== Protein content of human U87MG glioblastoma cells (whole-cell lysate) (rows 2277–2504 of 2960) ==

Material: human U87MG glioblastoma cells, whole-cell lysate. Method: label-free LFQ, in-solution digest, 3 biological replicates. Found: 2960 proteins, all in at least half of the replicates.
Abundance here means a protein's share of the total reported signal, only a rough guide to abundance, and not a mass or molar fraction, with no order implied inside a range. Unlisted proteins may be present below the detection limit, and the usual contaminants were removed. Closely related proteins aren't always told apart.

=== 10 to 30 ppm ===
symbol,protein_id,protein_name
AAAS,Q9NRG9,Aladin
AARSD1,Q9BTE6,Alanyl-tRNA editing protein Aarsd1
ABCD3,P28288,ATP-binding cassette sub-family D member 3
ACAD10,Q6JQN1,Acyl-CoA dehydrogenase family member 10
ADAM10,O14672,Disintegrin and metalloproteinase domain-containing protein 10
AGTRAP,Q6RW13,Type-1 angiotensin II receptor-associated protein
AHCTF1,Q8WYP5,Protein ELYS
ARF6,P62330,ADP-ribosylation factor 6
ARHGAP35,Q9NRY4,Rho GTPase-activating protein 35
ARL2,P36404,ADP-ribosylation factor-like protein 2
B3GAT3,O94766,Galactosylgalactosylxylosylprotein 3-beta-glucuronosyltransferase 3
BICD2,Q8TD16,Protein bicaudal D homolog 2
BIRC6,Q9NR09,Dual E2 ubiquitin-conjugating enzyme/E3 ubiquitin-protein ligase BIRC6
BLOC1S1,P78537,Biogenesis of lysosome-related organelles complex 1 subunit 1
BMS1,Q14692,Ribosome biogenesis protein BMS1 homolog
BPNT1,O95861,"3'(2'),5'-bisphosphate nucleotidase 1"
CAP2,P40123,Adenylyl cyclase-associated protein 2
CASP3,P42574,Caspase-3
CBX5,P45973,Chromobox protein homolog 5
CCDC93,Q567U6,Coiled-coil domain-containing protein 93
CD74,P04233,HLA class II histocompatibility antigen gamma chain
CDC42BPB,Q9Y5S2,Serine/threonine-protein kinase MRCK beta
CDK11B,P21127,Cyclin-dependent kinase 11B
CDKN2AIP,Q9NXV6,CDKN2A-interacting protein
CHD4,Q14839,Chromodomain-helicase-DNA-binding protein 4
CHID1,Q9BWS9,Chitinase domain-containing protein 1
CHMP3,Q9Y3E7,Charged multivesicular body protein 3
CHTOP,Q9Y3Y2,Chromatin target of PRMT1 protein
COMMD2,Q86X83,COMM domain-containing protein 2
CPPED1,Q9BRF8,Serine/threonine-protein phosphatase CPPED1
CPSF1,Q10570,Cleavage and polyadenylation specificity factor subunit 1
CROCC,Q5TZA2,Rootletin
CSK,P41240,Tyrosine-protein kinase CSK
CST3,P01034,Cystatin-C
CSTF1,Q05048,Cleavage stimulation factor subunit 1
CSTF2,P33240,Cleavage stimulation factor subunit 2
CTSC,P53634,Dipeptidyl peptidase 1
CYP51A1,Q16850,Lanosterol 14-alpha demethylase
DDX56,Q9NY93,Probable ATP-dependent RNA helicase DDX56
DHODH,Q02127,"Dihydroorotate dehydrogenase (quinone), mitochondrial"
DHX36,Q9H2U1,ATP-dependent DNA/RNA helicase DHX36
DIMT1,Q9UNQ2,Dimethyladenosine transferase
DNAJC11,Q9NVH1,DnaJ homolog subfamily C member 11
DNPH1,O43598,5-hydroxymethyl-dUMP N-hydrolase
DPP7,Q9UHL4,Dipeptidyl peptidase 2
DR1,Q01658,Protein Dr1
DSG2,Q14126,Desmoglein-2
EIF2B2,P49770,Translation initiation factor eIF2B subunit beta
EIF4G3,O43432,Eukaryotic translation initiation factor 4 gamma 3
ELAC2,Q9BQ52,Zinc phosphodiesterase ELAC protein 2
ELMOD2,Q8IZ81,ELMO domain-containing protein 2
ELP1,O95163,Elongator complex protein 1
ELP2,Q6IA86,Elongator complex protein 2
ELP3,Q9H9T3,Elongator complex protein 3
EML3,Q32P44,Echinoderm microtubule-associated protein-like 3
EPB41L2,O43491,Band 4.1-like protein 2
EPN1,Q9Y6I3,Epsin-1
EPS15,P42566,Epidermal growth factor receptor substrate 15
EXOSC3,Q9NQT5,Exosome complex component RRP40
FAM20B,O75063,Glycosaminoglycan xylosylkinase
FAR1,Q8WVX9,Fatty acyl-CoA reductase 1
FKBP8,Q14318,Peptidyl-prolyl cis-trans isomerase FKBP8
FOXK1,P85037,Forkhead box protein K1
GET4,Q7L5D6,Golgi to ER traffic protein 4 homolog
GFM2,Q969S9,"Ribosome-releasing factor 2, mitochondrial"
GGH,Q92820,Gamma-glutamyl hydrolase
GPX8,Q8TED1,Probable glutathione peroxidase 8
GRSF1,Q12849,G-rich sequence factor 1
GYS1,P13807,"Glycogen [starch] synthase, muscle"
HDHD5,Q9BXW7,Haloacid dehalogenase-like hydrolase domain-containing 5
HEATR1,Q9H583,HEAT repeat-containing protein 1
HECTD3,Q5T447,E3 ubiquitin-protein ligase HECTD3
HERC4,Q5GLZ8,Probable E3 ubiquitin-protein ligase HERC4
HIBCH,Q6NVY1,"3-hydroxyisobutyryl-CoA hydrolase, mitochondrial"
HMOX2,P30519,Heme oxygenase 2
HSD17B11,Q8NBQ5,Estradiol 17-beta-dehydrogenase 11
HSPA14,Q0VDF9,Heat shock 70 kDa protein 14
HTRA2,O43464,"Serine protease HTRA2, mitochondrial"
IKBKG,Q9Y6K9,NF-kappa-B essential modulator
IL6ST,P40189,Interleukin-6 receptor subunit beta
INTS3,Q68E01,Integrator complex subunit 3
IPO8,O15397,Importin-8
IRF3,Q14653,Interferon regulatory factor 3
IRS2,Q9Y4H2,Insulin receptor substrate 2
ITCH,Q96J02,E3 ubiquitin-protein ligase Itchy homolog
KPNA1,P52294,Importin subunit alpha-5
LANCL2,Q9NS86,LanC-like protein 2
LAS1L,Q9Y4W2,Ribosomal biogenesis protein LAS1L
LIMD1,Q9UGP4,LIM domain-containing protein 1
LRCH3,Q96II8,DISP complex protein LRCH3
LSM5,Q9Y4Y9,U6 snRNA-associated Sm-like protein LSm5
MAN2B1,O00754,Lysosomal alpha-mannosidase
MAPK14,Q16539,Mitogen-activated protein kinase 14
MAVS,Q7Z434,Mitochondrial antiviral-signaling protein
MED15,Q96RN5,Mediator of RNA polymerase II transcription subunit 15
MFN2,O95140,Mitofusin-2
MPHOSPH10,O00566,U3 small nucleolar ribonucleoprotein protein MPP10
MRC2,Q9UBG0,C-type mannose receptor 2
MRPL24,Q96A35,Large ribosomal subunit protein uL24m
MRPL28,Q13084,Large ribosomal subunit protein bL28m
MRPL41,Q8IXM3,Large ribosomal subunit protein mL41
MRPL45,Q9BRJ2,Large ribosomal subunit protein mL45
MRPS17,Q9Y2R5,Small ribosomal subunit protein uS17m
MRPS2,Q9Y399,Small ribosomal subunit protein uS2m
MRPS23,Q9Y3D9,Small ribosomal subunit protein mS23
MRPS27,Q92552,Small ribosomal subunit protein mS27
MSRA,Q9UJ68,Mitochondrial peptide methionine sulfoxide reductase
MYADM,Q96S97,Myeloid-associated differentiation marker
NADK2,Q4G0N4,"NAD kinase 2, mitochondrial"
NCAPD2,Q15021,Condensin complex subunit 1
NDRG3,Q9UGV2,Protein NDRG3
NDUFA11,Q86Y39,NADH dehydrogenase [ubiquinone] 1 alpha subcomplex subunit 11
NDUFAF3,Q9BU61,NADH dehydrogenase [ubiquinone] 1 alpha subcomplex assembly factor 3
NEK9,Q8TD19,Serine/threonine-protein kinase Nek9
NFKB2,Q00653,Nuclear factor NF-kappa-B p100 subunit
NIFK,Q9BYG3,MKI67 FHA domain-interacting nucleolar phosphoprotein
NIP7,Q9Y221,60S ribosome subunit biogenesis protein NIP7 homolog
NNMT,P40261,Nicotinamide N-methyltransferase
NOL11,Q9H8H0,Nucleolar protein 11
NR3C1,P04150,Glucocorticoid receptor
NUDT9,Q9BW91,"ADP-ribose pyrophosphatase, mitochondrial"
NUP43,Q8NFH3,Nucleoporin Nup43
NUP85,Q9BW27,Nuclear pore complex protein Nup85
NUP98,P52948,Nuclear pore complex protein Nup98-Nup96
OS9,Q13438,Protein OS-9
OSBPL3,Q9H4L5,Oxysterol-binding protein-related protein 3
PALS2,Q9NZW5,Protein PALS2
PAPPA,Q13219,Pappalysin-1
PCCB,P05166,"Propionyl-CoA carboxylase beta chain, mitochondrial"
PDIA5,Q14554,Protein disulfide-isomerase A5
PDXDC1,Q6P996,Pyridoxal-dependent decarboxylase domain-containing protein 1
PELO,Q9BRX2,Protein pelota homolog
PHPT1,Q9NRX4,14 kDa phosphohistidine phosphatase
PIK3R4,Q99570,Phosphoinositide 3-kinase regulatory subunit 4
PIN4,Q9Y237,Peptidyl-prolyl cis-trans isomerase NIMA-interacting 4
PIP4K2C,Q8TBX8,Phosphatidylinositol 5-phosphate 4-kinase type-2 gamma
PLCG1,P19174,"1-phosphatidylinositol 4,5-bisphosphate phosphodiesterase gamma-1"
PML,P29590,Protein PML
POGLUT3,Q7Z4H8,Protein O-glucosyltransferase 3
POLR1A,O95602,DNA-directed RNA polymerase I subunit RPA1
POLR1C,O15160,DNA-directed RNA polymerases I and III subunit RPAC1
POP1,Q99575,Ribonucleases P/MRP protein subunit POP1
PPME1,Q9Y570,Protein phosphatase methylesterase 1
PPOX,P50336,Protoporphyrinogen oxidase
PPP2R5D,Q14738,Serine/threonine-protein phosphatase 2A 56 kDa regulatory subunit delta isoform
PPP6R3,Q5H9R7,Serine/threonine-protein phosphatase 6 regulatory subunit 3
PQBP1,O60828,Polyglutamine-binding protein 1
PREX1,Q8TCU6,"Phosphatidylinositol 3,4,5-trisphosphate-dependent Rac exchanger 1 protein"
PRKAG1,P54619,5'-AMP-activated protein kinase subunit gamma-1
PRKG1,Q13976,cGMP-dependent protein kinase 1
PROS1,P07225,Vitamin K-dependent protein S
PSME3IP1,Q9GZU8,PSME3-interacting protein
PTK2,Q05397,Focal adhesion kinase 1
PURA,Q00577,Transcriptional activator protein Pur-alpha
PURB,Q96QR8,Transcriptional regulator protein Pur-beta
PXK,Q7Z7A4,PX domain-containing protein kinase-like protein
PYGL,P06737,"Glycogen phosphorylase, liver form"
QNG1,Q5T6V5,Queuosine 5'-phosphate N-glycosylase/hydrolase
RAB11FIP5,Q9BXF6,Rab11 family-interacting protein 5
RAB34,Q9BZG1,Ras-related protein Rab-34
RAB8B,Q92930,Ras-related protein Rab-8B
RABGAP1,Q9Y3P9,Rab GTPase-activating protein 1
RAD50,Q92878,DNA repair protein RAD50
RBM12,Q9NTZ6,RNA-binding protein 12
RBM12B,Q8IXT5,RNA-binding protein 12B
RCN2,Q14257,Reticulocalbin-2
REPS1,Q96D71,RalBP1-associated Eps domain-containing protein 1
RMDN3,Q96TC7,Regulator of microtubule dynamics protein 3
RNF31,Q96EP0,E3 ubiquitin-protein ligase RNF31
ROCK2,O75116,Rho-associated protein kinase 2
RPA1,P27694,Replication protein A 70 kDa DNA-binding subunit
RPAP1,Q9BWH6,RNA polymerase II-associated protein 1
RPP30,P78346,Ribonuclease P protein subunit p30
RUSF1,Q96GQ5,RUS family member 1
SAE1,Q9UBE0,SUMO-activating enzyme subunit 1
SCAMP1,O15126,Secretory carrier-associated membrane protein 1
SCAMP4,Q969E2,Secretory carrier-associated membrane protein 4
SCRN2,Q96FV2,Secernin-2
SEH1L,Q96EE3,Nucleoporin SEH1
SEMA3C,Q99985,Semaphorin-3C
SETD7,Q8WTS6,Histone-lysine N-methyltransferase SETD7
SGPL1,O95470,Sphingosine-1-phosphate lyase 1
SLC12A2,P55011,Solute carrier family 12 member 2
SLC38A2,Q96QD8,Sodium-coupled neutral amino acid symporter 2
SLC7A1,P30825,High affinity cationic amino acid transporter 1
SMAD3,P84022,Mothers against decapentaplegic homolog 3
SMARCB1,Q12824,SWI/SNF-related matrix-associated actin-dependent regulator of chromatin subfamily B member 1
SMCHD1,A6NHR9,Structural maintenance of chromosomes flexible hinge domain-containing protein 1
SMPD4,Q9NXE4,Sphingomyelin phosphodiesterase 4
SNRNP40,Q96DI7,U5 small nuclear ribonucleoprotein 40 kDa protein
SNX12,Q9UMY4,Sorting nexin-12
SORBS3,O60504,Vinexin
SPTLC1,O15269,Serine palmitoyltransferase 1
STAT2,P52630,Signal transducer and activator of transcription 2
SUPT5H,O00267,Transcription elongation factor SPT5
TBC1D8B,Q0IIM8,TBC1 domain family member 8B
TBK1,Q9UHD2,Serine/threonine-protein kinase TBK1
TCF25,Q9BQ70,Ribosome quality control complex subunit TCF25
TENM3,Q9P273,Teneurin-3
TEX264,Q9Y6I9,Testis-expressed protein 264
THOC6,Q86W42,THO complex subunit 6
TMED4,Q7Z7H5,Transmembrane emp24 domain-containing protein 4
TOR1A,O14656,Torsin-1A
TRA2B,P62995,Transformer-2 protein homolog beta
TRADD,Q15628,Tumor necrosis factor receptor type 1-associated DEATH domain protein
TRIOBP,Q9H2D6,TRIO and F-actin-binding protein
TRNT1,Q96Q11,"CCA tRNA nucleotidyltransferase 1, mitochondrial"
TRPT1,Q86TN4,tRNA 2'-phosphotransferase 1
TTC9C,Q8N5M4,Tetratricopeptide repeat protein 9C
UBAP1,Q9NZ09,Ubiquitin-associated protein 1
UBE2Z,Q9H832,Ubiquitin-conjugating enzyme E2 Z
UBFD1,O14562,Ubiquitin domain-containing protein UBFD1
UBTF,P17480,Nucleolar transcription factor 1
UGCG,Q16739,Ceramide glucosyltransferase
URB1,O60287,Nucleolar pre-ribosomal-associated protein 1
USP24,Q9UPU5,Ubiquitin carboxyl-terminal hydrolase 24
VPS11,Q9H270,Vacuolar protein sorting-associated protein 11 homolog
VPS18,Q9P253,Vacuolar protein sorting-associated protein 18 homolog
VPS33A,Q96AX1,Vacuolar protein sorting-associated protein 33A
VPS39,Q96JC1,Vam6/Vps39-like protein
VPS50,Q96JG6,Syndetin
WDR3,Q9UNX4,WD repeat-containing protein 3
WDR6,Q9NNW5,tRNA (34-2'-O)-methyltransferase regulator WDR6
WFS1,O76024,Wolframin
WLS,Q5T9L3,Protein wntless homolog
WNT5A,P41221,Protein Wnt-5a
YIF1B,Q5BJH7,Protein YIF1B
ZPR1,O75312,Zinc finger protein ZPR1